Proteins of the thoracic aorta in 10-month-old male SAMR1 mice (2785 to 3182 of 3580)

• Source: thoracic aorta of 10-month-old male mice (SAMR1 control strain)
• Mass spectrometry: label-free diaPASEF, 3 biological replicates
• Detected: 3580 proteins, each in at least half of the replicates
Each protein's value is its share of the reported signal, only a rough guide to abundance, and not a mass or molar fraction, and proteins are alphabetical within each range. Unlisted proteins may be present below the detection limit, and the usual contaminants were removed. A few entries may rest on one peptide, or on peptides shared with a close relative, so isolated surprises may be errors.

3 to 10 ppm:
Mth938 domain-containing protein (Aamdc); ATP-binding cassette sub-family A member 9 (Abca9); Multidrug resistance-associated protein 1 (Abcc1); ATP-binding cassette sub-family C member 9 (Abcc9); Apoptotic chromatin condensation inducer in the nucleus (Acin1); Peroxisomal acyl-coenzyme A oxidase 3 (Acox3); Acyl-CoA synthetase short-chain family member 3, mitochondrial (Acss3); AarF domain-containing protein kinase 1 (Adck1); Adhesion G protein-coupled receptor L2 (Adgrl2); ADP-dependent glucokinase (Adpgk); Adenylosuccinate synthetase isozyme 1 (Adss1); Afadin (Afdn); Axin interactor, dorsalization-associated protein (Aida); Aminoacyl tRNA synthase complex-interacting multifunctional protein 2 (Aimp2); Proline-rich AKT1 substrate 1 (Akt1s1); Aldehyde dehydrogenase family 16 member A1 (Aldh16a1); Aldehyde dehydrogenase family 3 member B3 (Aldh3b3); Amyloid beta precursor like protein 2 (Aplp2); Apolipoprotein F (Apof).
ADP-ribosylation factor 5 (Arf5); ADP-ribosylation factor GTPase-activating protein 2 (Arfgap2); Rho GTPase-activating protein 6 (Arhgap6); Rho guanine nucleotide exchange factor 12 (Arhgef12); Rho guanine nucleotide exchange factor 25 (Arhgef25); Beta-arrestin-1 (Arrb1); Ecto-ADP-ribosyltransferase 4 (Art4); Aspartoacylase (Aspa); Arginyl-tRNA--protein transferase 1 (Ate1); Ubiquitin-like modifier-activating enzyme ATG7 (Atg7); ATP synthase mitochondrial F1 complex assembly factor 1 (Atpaf1); ATP synthase mitochondrial F1 complex assembly factor 2 (Atpaf2); Cell death regulator Aven (Aven); Beta-1,3-glucosyltransferase (B3glct); Cholinesterase (Bche); BET1 homolog (Bet1); Ribosome biogenesis protein BRX1 homolog (Brix1); Transcription factor BTF3 (Btf3); eIF5-mimic protein 2 (Bzw1).
Carbonic anhydrase 5B, mitochondrial (Ca5b); Calcium-binding protein 39-like (Cab39l); Cell adhesion molecule 1 (Cadm1); Calcitonin gene-related peptide type 1 receptor (Calcrl); Calcium homeostasis modulator protein 5 (Calhm5); Cathelicidin antimicrobial peptide (Camp); Calpain-5 (Capn5); Calpain-7 (Capn7); Caspase-6 (Casp6); Coiled-coil domain-containing protein 25 (Ccdc25); Coiled-coil domain-containing protein 6 (Ccdc6); Coiled-coil domain-containing protein 80 (Ccdc80); Scavenger receptor cysteine-rich type 1 protein M130 (Cd163); Cell division cycle 5-like protein (Cdc5l); Cadherin-6 (Cdh6); Cyclin-dependent kinase inhibitor 1B (Cdkn1b); Centromere protein X (Cenpx); Centrosomal protein of 170 kDa (Cep170); CDGSH iron-sulfur domain-containing protein 2 (Cisd2).
Creatine kinase U-type, mitochondrial (Ckmt1); Chloride channel CLIC-like protein 1 (Clcc1); Calsyntenin-1 (Clstn1); CB1 cannabinoid receptor-interacting protein 1 (Cnrip1); Collagen alpha-1(XIX) chain (Col19a1); Collagen alpha-5(VI) chain (Col6a5); COMM domain-containing protein 10 (Commd10); COMM domain-containing protein 4 (Commd4); Ubiquinone biosynthesis protein COQ4 homolog, mitochondrial (Coq4); Coronin-7 (Coro7); Oxygen-dependent coproporphyrinogen-III oxidase, mitochondrial (Cpox); Serine/threonine-protein phosphatase CPPED1 (Cpped1); Probable carboxypeptidase X1 (Cpxm1); Cyclic AMP-responsive element-binding protein 1 (Creb1); Quinone oxidoreductase-like protein 1 (Cryzl1); Casein kinase I isoform alpha (Csnk1a1); Cysteine and glycine-rich protein 3 (Csrp3); Catenin alpha-2 (Ctnna2); Beta-catenin-like protein 1 (Ctnnbl1).
Cytochrome P450 2C70 (Cyp2c70); Cytochrome P450 2D10 (Cyp2d10); Cytochrome P450 2E1 (Cyp2e1); Cytochrome P450 4B1 (Cyp4b1); Disheveled-associated activator of morphogenesis 1 (Daam1); Death-associated protein kinase 2 (Dapk2); Drebrin (Dbn1); DCN1-like protein 1 (Dcun1d1); L-xylulose reductase (Dcxr); DDRGK domain-containing protein 1 (Ddrgk1); DENN domain-containing protein 10 (Dennd10); Deoxyribose-phosphate aldolase (Dera); Derlin-1 (Derl1); D-glutamate cyclase, mitochondrial (Dglucy); Dihydroorotate dehydrogenase (quinone), mitochondrial (Dhodh); H/ACA ribonucleoprotein complex subunit DKC1 (Dkc1); DnaJ homolog subfamily A member 3, mitochondrial (Dnaja3); DnaJ homolog subfamily C member 1 (Dnajc1); Dedicator of cytokinesis protein 6 (Dock6).
D-aminoacyl-tRNA deacylase 1 (Dtd1); Deoxyuridine 5'-triphosphate nucleotidohydrolase (Dut); Dynein light chain Tctex-type 1 (Dynlt1); Evolutionarily conserved signaling intermediate in Toll pathway, mitochondrial (Ecsit); Eukaryotic translation initiation factor 2A (Eif2a); Translation initiation factor eIF2B subunit delta (Eif2b4); Eukaryotic translation initiation factor 3 subunit M (Eif3m); EMILIN-2 (Emilin2); Cytosolic endo-beta-N-acetylglucosaminidase (Engase); Ectonucleotide pyrophosphatase/phosphodiesterase family member 1 (Enpp1); Glycerophosphocholine cholinephosphodiesterase ENPP6 (Enpp6); Band 4.1-like protein 1 (Epb41l1); Band 4.1-like protein 3 (Epb41l3); Epsin-3 (Epn3); Eosinophil peroxidase (Epx); Electron transfer flavoprotein regulatory factor 1 (Etfrf1); Exocyst complex component 6B (Exoc6b); Fatty acid-binding protein, brain (Fabp7); Constitutive coactivator of PPAR-gamma-like protein 2 (Fam120c).
Fructose-1,6-bisphosphatase 1 (Fbp1); F-box only protein 7 (Fbxo7); Low affinity immunoglobulin gamma Fc region receptor II (Fcgr2); Fasciculation and elongation protein zeta-2 (Fez2); Formin-like protein 3 (Fmnl3); FYVE and coiled-coil domain-containing protein 1 (Fyco1); Gamma-aminobutyric acid receptor-associated protein-like 2 (Gabarapl2); GA-binding protein alpha chain (Gabpa); Cyclin-G-associated kinase (Gak); ADP-ribosylation factor-binding protein GGA1 (Gga1); Glucose-induced degradation protein 8 homolog (Gid8); Ganglioside GM2 activator (Gm2a); Golgin subfamily A member 2 (Golga2); Golgi-associated PDZ and coiled-coil motif-containing protein (Gopc); Beta-adrenergic receptor kinase 1 (Grk2); Glycogen synthase kinase-3 alpha (Gsk3a); PTB domain-containing engulfment adapter protein 1 (Gulp1); Glycogen [starch] synthase, muscle (Gys1); E3 ubiquitin-protein ligase HACE1 (Hace1).
Histidine ammonia-lyase (Hal); Haloacid dehalogenase-like hydrolase domain-containing protein 2 (Hdhd2); Probable E3 ubiquitin-protein ligase HERC4 (Herc4); Beta-hexosaminidase subunit alpha (Hexa); Protein HGH1 homolog (Hgh1); Huntingtin-interacting protein 1-related protein (Hip1r); Hydroxymethylglutaryl-CoA lyase, mitochondrial (Hmgcl); High mobility group nucleosome-binding domain-containing protein 5 (Hmgn5); Heterogeneous nuclear ribonucleoprotein L-like (Hnrnpll); Heat shock protein beta-2 (Hspb2); Iron-sulfur cluster assembly factor IBA57, mitochondrial (Iba57); Isopentenyl-diphosphate Delta-isomerase 1 (Idi1); Cation-independent mannose-6-phosphate receptor (Igf2r); Insulin-like growth factor-binding protein 6 (Igfbp6); Immunoglobulin kappa chain variable 9-120 (Igkv9-120); Inositol polyphosphate 1-phosphatase (Inpp1); Inositol polyphosphate-4-phosphatase type I A (Inpp4a); IQ motif and SEC7 domain-containing protein 1 (Iqsec1); Probable E3 ubiquitin-protein ligase IRF2BPL (Irf2bpl).
Immunity-related GTPase family Q protein (Irgq); Pre-mRNA-splicing factor ISY1 homolog (Isy1); T-cell immunomodulatory protein (Itfg1); Integrin beta-2 (Itgb2); Inter-alpha-trypsin inhibitor heavy chain H5 (Itih5); Integral membrane protein 2B (Itm2b); Inositol 1,4,5-trisphosphate-gated calcium channel ITPR3 (Itpr3); Jupiter microtubule associated homolog 2 (Jpt2); Kalirin (Kalrn); Calcium-activated potassium channel subunit beta-1 (Kcnmb1); Kell blood group glycoprotein homolog (Kel); KH domain-containing, RNA-binding, signal transduction-associated protein 3 (Khdrbs3); Ketohexokinase (Khk); Kallikrein 1-related peptidase b9 (Klk1b9); Kinectin (Ktn1); Neural cell adhesion molecule L1 (L1cam); Trans-L-3-hydroxyproline dehydratase (L3hypdh); Ragulator complex protein LAMTOR3 (Lamtor3); Lipopolysaccharide-binding protein (Lbp).
Delta(14)-sterol reductase LBR (Lbr); Galectin-3-binding protein (Lgals3bp); Galectin-8 (Lgals8); Lysosomal acid lipase/cholesteryl ester hydrolase (Lipa); Lipoprotein lipase (Lpl); DISP complex protein LRCH3 (Lrch3); Lactotransferrin (Ltf); Leucine zipper transcription factor-like protein 1 (Lztfl1); m-AAA protease-interacting protein 1, mitochondrial (Maip1); Dual specificity mitogen-activated protein kinase kinase 3 (Map2k3); MAP7 domain-containing protein 1 (Map7d1); Mitogen-activated protein kinase 9 (Mapk9); MAP kinase-activated protein kinase 2 (Mapkapk2); S-adenosylmethionine synthase isoform type-1 (Mat1a); Membrane-bound acylglycerophosphatidylinositol O-acyltransferase MBOAT7 (Mboat7); Mitochondrial calcium uniporter regulator 1 (Mcur1); NADP-dependent malic enzyme, mitochondrial (Me3); Mitofusin-2 (Mfn2); Microsomal glutathione S-transferase 1 (Mgst1).
MICOS complex subunit MIC13 (Micos13); Protein MIX23 (Mix23); Corrinoid adenosyltransferase MMAB (Mmab); 72 kDa type IV collagenase (Mmp2); Multimerin-1 (Mmrn1); Myeloperoxidase (Mpo); Large ribosomal subunit protein uL13m (Mrpl13); Large ribosomal subunit protein uL16m (Mrpl16); Large ribosomal subunit protein bL19m (Mrpl19); Large ribosomal subunit protein uL23m (Mrpl23); Large ribosomal subunit protein uL4m (Mrpl4); Large ribosomal subunit protein mL50 (Mrpl50); Small ribosomal subunit protein uS11m (Mrps11); Small ribosomal subunit protein mS22 (Mrps22); Small ribosomal subunit protein uS9m (Mrps9); Methionine-R-sulfoxide reductase B2, mitochondrial (Msrb2); Metastasis-associated protein MTA2 (Mta2); Phosphatidylinositol-3,5-bisphosphate 3-phosphatase MTMR6 (Mtmr6); NADH-ubiquinone oxidoreductase chain 1 (Mtnd1).
NADH-ubiquinone oxidoreductase chain 5 (Mtnd5); Myb-binding protein 1A (Mybbp1a); Unconventional myosin-VI (Myo6); Myomesin-1 (Myom1); Myotilin (Myot); Myozenin-1 (Myoz1); Cytoplasmic protein NCK2 (Nck2); NADH dehydrogenase [ubiquinone] 1 alpha subcomplex assembly factor 3 (Ndufaf3); NADH dehydrogenase [ubiquinone] 1 beta subcomplex subunit 1 (Ndufb1); H/ACA ribonucleoprotein complex subunit 2 (Nhp2); Nischarin (Nisch); Deaminated glutathione amidase (Nit1); Nuclear receptor-binding protein (Nrbp1); Sterol-4-alpha-carboxylate 3-dehydrogenase, decarboxylating (Nsdhl); Cytosolic purine 5'-nucleotidase (Nt5c2); Nuclear ubiquitous casein and cyclin-dependent kinase substrate 1 (Nucks1); NudC domain-containing protein 2 (Nudcd2); Bis(5'-nucleosyl)-tetraphosphatase [asymmetrical] (Nudt2); Nuclear pore complex protein Nup133 (Nup133).
Nucleoporin Nup37 (Nup37); Nuclear pore complex protein Nup98-Nup96 (Nup98); Obscurin (Obscn); Oxysterol-binding protein-related protein 11 (Osbpl11/Osbpl10); Oxysterol-binding protein-related protein 3 (Osbpl3); Oxidation resistance protein 1 (Oxr1); 3-oxoacyl-[acyl-carrier-protein] synthase, mitochondrial (Oxsm); Platelet-activating factor acetylhydrolase IB subunit alpha1 (Pafah1b3); Papilin (Papln); Bifunctional 3'-phosphoadenosine 5'-phosphosulfate synthase 2 (Papss2); Protein polybromo-1 (Pbrm1); PEST proteolytic signal-containing nuclear protein (Pcnp); Programmed cell death protein 4 (Pdcd4); 2',5'-phosphodiesterase 12 (Pde12); Myomegalin (Pde4dip); [Pyruvate dehydrogenase [acetyl-transferring]]-phosphatase 1, mitochondrial (Pdp1); Pyruvate dehydrogenase phosphatase regulatory subunit, mitochondrial (Pdpr); Inactive tyrosine-protein kinase PEAK1 (Peak1); Proline-, glutamic acid- and leucine-rich protein 1 (Pelp1).
Peroxisomal membrane protein PEX14 (Pex14); Peroxisomal biogenesis factor 19 (Pex19); Protein-glucosylgalactosylhydroxylysine glucosidase (Pgghg); Glucose 1,6-bisphosphate synthase (Pgm2l1); Phosphatidylinositol 4-kinase type 2-alpha (Pi4k2a); GPI-anchor transamidase (Pigk); PIH1 domain-containing protein 1 (Pih1d1); Phosphoinositide 3-kinase regulatory subunit 4 (Pik3r4); Peptidyl-prolyl cis-trans isomerase NIMA-interacting 4 (Pin4); Phosphatidylinositol 5-phosphate 4-kinase type-2 gamma (Pip4k2c); Phosphatidylserine decarboxylase proenzyme, mitochondrial (Pisd); PITH domain-containing protein 1 (Pithd1); Polycystin-2 (Pkd2); Serine/threonine-protein kinase N1 (Pkn1); Serine/threonine-protein kinase N2 (Pkn2); Lysosomal phospholipase A and acyltransferase (Pla2g15); Plasmalemma vesicle-associated protein (Plvap); Xaa-Arg dipeptidase (Pm20d2); GDP-fucose protein O-fucosyltransferase 1 (Pofut1).
DNA-directed RNA polymerase II subunit RPB3 (Polr2c); DNA-directed RNA polymerases I, II, and III subunit RPABC3 (Polr2h); Protein phosphatase 1 regulatory subunit 21 (Ppp1r21); Serine/threonine-protein phosphatase 6 regulatory subunit 1 (Ppp6r1); 5'-AMP-activated protein kinase subunit beta-2 (Prkab2); Interferon-inducible double-stranded RNA-dependent protein kinase activator A (Prkra); Protein PRRC2C (Prrc2c); Serine protease 23 (Prss23); PC4 and SFRS1-interacting protein (Psip1); Phosphoserine phosphatase (Psph); Receptor-type tyrosine-protein phosphatase eta (Ptprj); Peptidyl-tRNA hydrolase 2, mitochondrial (Ptrh2); Ras-related protein Rab-12 (Rab12); Ras-related protein Rab-13 (Rab13); Ras-related protein Rab-34 (Rab34); Rab3 GTPase-activating protein catalytic subunit (Rab3gap1); Geranylgeranyl transferase type-2 subunit alpha (Rabggta); Ran-binding protein 3 (Ranbp3); Ras GTPase-activating protein 3 (Rasa3).
Ras-interacting protein 1 (Rasip1); Retinoblastoma-binding protein 5 (Rbbp5); Protein RCC2 (Rcc2); Retinol dehydrogenase 11 (Rdh11); Rieske domain-containing protein (Rfesd); Blood group Rh(D) polypeptide (Rhd); RILP-like protein 1 (Rilpl1); Rho family-interacting cell polarization regulator 1 (Ripor1); Required for meiotic nuclear division protein 1 homolog (Rmnd1); Ribonuclease 4 (Rnase4); E3 ubiquitin-protein ligase RNF123 (Rnf123); Ribose-5-phosphate isomerase (Rpia); Large ribosomal subunit protein eL34 (Rpl34); Regulatory-associated protein of mTOR (Rptor); Protein S100-A16 (S100a16); Small COPII coat GTPase SAR1A (Sar1a); Spliceosome associated factor 3, U4/U6 recycling protein (Sart3); Secretory carrier-associated membrane protein 1 (Scamp1); Secretory carrier-associated membrane protein 2 (Scamp2).
Scavenger receptor class A member 5 (Scara5); Saccharopine dehydrogenase-like oxidoreductase (Sccpdh); Selenocysteine lyase (Scly); Protein scribble homolog (Scrib); Signal peptide, CUB and EGF-like domain-containing protein 3 (Scube3); Protein transport protein Sec16A (Sec16a); Translocation protein SEC63 homolog (Sec63); Nucleoporin SEH1 (Seh1l); Selenoprotein M (Selenom); Selenide, water dikinase 1 (Sephs1); Septin-4 (Septin4); Serine protease inhibitor A3M (Serpina3m); Histone-lysine N-methyltransferase SETD7 (Setd7); Splicing factor 3A subunit 1 (Sf3a1); Sialoadhesin (Siglec1); NAD-dependent protein deacetylase sirtuin-3 (Sirt3); Mitochondrial thiamine pyrophosphate carrier (Slc25a19); Mitochondrial nicotinamide adenine dinucleotide transporter SLC25A51 (Slc25a51); Long-chain fatty acid transport protein 4 (Slc27a4).
Electrogenic sodium bicarbonate cotransporter 1 (Slc4a4); Sodium/hydrogen exchanger 6 (Slc9a6); SWI/SNF-related matrix-associated actin-dependent regulator of chromatin subfamily A member 2 (Smarca2); SWI/SNF-related matrix-associated actin-dependent regulator of chromatin subfamily E member 1 (Smarce1); Small integral membrane protein 12 (Smim12); WD40 repeat-containing protein SMU1 (Smu1); U5 small nuclear ribonucleoprotein 40 kDa protein (Snrnp40); U2 small nuclear ribonucleoprotein A' (Snrpa1); U1 small nuclear ribonucleoprotein C (Snrpc); Small nuclear ribonucleoprotein F (Snrpf); Sorting nexin-17 (Snx17); Sorting nexin-27 (Snx27); Sorting nexin-4 (Snx4); Mitochondrial inner membrane m-AAA protease component paraplegin (Spg7); SPRY domain-containing protein 7 (Spryd7); Signal recognition particle subunit SRP68 (Srp68); Sushi-repeat-containing protein SRPX (Srpx); Serrate RNA effector molecule homolog (Srrt); Signal transducing adapter molecule 2 (Stam2).
Signal transducer and transcription activator 6 (Stat6); Double-stranded RNA-binding protein Staufen homolog 1 (Stau1); Syntaxin-2 (Stx2); Inactive C-alpha-formylglycine-generating enzyme 2 (Sumf2); FACT complex subunit SPT16 (Supt16h); ATP-dependent RNA helicase SUPV3L1, mitochondrial (Supv3l1); Seminal vesicle secretory protein 5 (Svs5); Seminal vesicle secretory protein 6 (Svs6); Synapse-associated protein 1 (Syap1); Synergin gamma (Synrg); TBC1 domain family member 17 (Tbc1d17); Tubulin-specific chaperone D (Tbcd); Tyrosine 3-monooxygenase (Th); Thyroid hormone receptor-associated protein 3 (Thrap3); THUMP domain-containing protein 1 (Thumpd1); Nucleolysin TIAR (Tial1); Mitochondrial import inner membrane translocase subunit Tim29 (Timm29); Mitochondrial import inner membrane translocase subunit Tim8 B (Timm8b); Metalloproteinase inhibitor 2 (Timp2).
Transmembrane protein 143 (Tmem143); Transmembrane protein 19 (Tmem19); Cell cycle control protein 50A (Tmem30a); Traf2 and NCK-interacting protein kinase (Tnik/Map4k4/Mink1); Torsin-1B (Tor1b); Tubulin polymerization-promoting protein (Tppp); Tryptase beta-2 (Tpsb2); Transformer-2 protein homolog alpha (Tra2a); TRAF3-interacting protein 1 (Traf3ip1); Trafficking regulator of GLUT4 1 (Trarg1); Tripartite motif-containing protein 3 (Trim3); TSC22 domain family protein 4 (Tsc22d4); Tetraspanin-4 (Tspan4); Tetratricopeptide repeat protein 38 (Ttc38); Uveal autoantigen with coiled-coil domains and ankyrin repeats (Uaca); Ubiquitin-conjugating enzyme E2 R2 (Ube2r2); Ubiquitin-protein ligase E3A (Ube3a); Upstream-binding protein 1 (Ubp1/Tfcp2); UBX domain-containing protein 6 (Ubxn6).
UBX domain-containing protein 7 (Ubxn7); Uridine-cytidine kinase 1 (Uck1); Ufm1-specific protease 2 (Ufsp2); Ubiquinol-cytochrome c reductase complex assembly factor 1 (Uqcc1); Ubiquitin carboxyl-terminal hydrolase 46 (Usp46/Usp12); Vesicle-associated membrane protein 2 (Vamp2); Prefoldin subunit 3 (Vbp1); Vacuole membrane protein 1 (Vmp1); Vacuolar protein sorting-associated protein 16 homolog (Vps16); Vacuolar protein sorting-associated protein 33A (Vps33a); Vacuolar protein sorting-associated protein VTA1 homolog (Vta1); WASH complex subunit 4 (Washc4); WD repeat-containing protein 26 (Wdr26); Xin actin-binding repeat-containing protein 2 (Xirp2); Xaa-Pro aminopeptidase 3 (Xpnpep3); Zinc finger and BTB domain-containing protein 20 (Zbtb20); Zinc finger protein-like 1 (Zfpl1); DBIRD complex subunit ZNF326 (Znf326).